EIF5B – Eukaryotic translation initiation factor 5B in Bos taurus

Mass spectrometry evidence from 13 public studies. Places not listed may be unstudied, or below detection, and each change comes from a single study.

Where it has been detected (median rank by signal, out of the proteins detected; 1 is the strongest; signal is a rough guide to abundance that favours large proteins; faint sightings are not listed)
- MDBK cells (Bos taurus with Caprine alphaherpesvirus 1)  no. 360 of 3100 (1 study)
- MDBK cells  no. 380 of 3100 (1 study)
- 8-12 cell embryo  no. 280 of 1600 (1 study)
- 4-6 cell embryo  no. 370 of 1600 (1 study)
- blastocyst  no. 450 of 2200 (2 studies, 320 to 580)
- granulosa cells  no. 700 of 4100 (1 study)
- testis  no. 870 of 4400 (1 study)
- rumen epithelium  no. 1000 of 3000 (1 study)
- anterior pituitary  no. 1300 of 3800 (1 study)
- peripheral blood lymphocytes  no. 950 of 1900 (1 study)
- submandibular gland  no. 1300 of 3100 (1 study)
- myoblasts  no. 1700 of 4800 (1 study)
- corpus luteum  no. 1100 of 1700 (1 study)
- arcuate nucleus  no. 1900 of 4300 (1 study)
- kidney  no. 2700 of 5200 (1 study)

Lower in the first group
- corpus luteum of German Fleckvieh dairy cows; estrous cycle day 8-12 vs day 5-7: 1.9× (n=8)